Threonine synthase (thrC), Pseudomonas putida [Q88MU7]

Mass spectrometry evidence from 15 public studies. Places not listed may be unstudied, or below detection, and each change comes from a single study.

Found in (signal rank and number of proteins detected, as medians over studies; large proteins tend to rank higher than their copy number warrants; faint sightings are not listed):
cultured cells	#190 of 2000 (15 studies, middle half 170 to 230)

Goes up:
Pseudomonas putida KT2440 cells in early exponential growth | 30 mM NaF vs no NaF in PP_3125 deletion | 1.9x (n=3)
Pseudomonas putida KT2440 cells in early exponential growth | 0.2 mM NaF vs no NaF in crcB deletion | 1.9x (n=3)